Macaca mulatta SUMO-activating enzyme subunit 2 (UBA2) [F6TLE0]

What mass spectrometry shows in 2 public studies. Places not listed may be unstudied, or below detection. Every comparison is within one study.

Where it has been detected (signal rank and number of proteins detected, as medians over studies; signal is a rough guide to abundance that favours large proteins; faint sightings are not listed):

  femoral vein  no. 120 of 3300 (1 study)
  ovary  no. 210 of 4400 (1 study)
  thyroid gland  no. 220 of 5000 (1 study)
  carotid artery  no. 350 of 4500 (1 study)
  adrenal gland  no. 460 of 7100 (1 study)
  skin of back  no. 530 of 5300 (1 study)
  skeletal muscle  no. 330 of 2000 (1 study)
  thymus  no. 640 of 6800 (1 study)
  pancreas  no. 620 of 5300 (1 study)
  facial skin  no. 510 of 3400 (1 study)
  spleen  no. 920 of 6400 (1 study)
  fallopian tube  no. 970 of 6400 (1 study)
  pituitary gland  no. 1100 of 7200 (1 study)
  cecum  no. 1300 of 6500 (1 study)
  ileocecum  no. 1300 of 5300 (1 study)
  lung  no. 1400 of 6200 (1 study)
  liver  no. 1300 of 4900 (1 study)
  uterus  no. 1300 of 4800 (1 study)
  stomach  no. 1600 of 6600 (1 study)
  duodenum  no. 1500 of 5900 (1 study)
  primary visual cortex  no. 850 of 1200 (1 study)
  supramarginal gyrus  no. 1900 of 6200 (1 study)
  frontal pole  no. 2000 of 6000 (1 study)
  aortic arch  no. 2000 of 4800 (1 study)
  kidney  no. 2300 of 5900 (1 study)
  superior temporal gyrus  no. 2400 of 6000 (1 study)
  hippocampus  no. 2400 of 5800 (1 study)
  femoral artery  no. 1900 of 3500 (1 study)
  hypothalamus  no. 2900 of 6100 (1 study)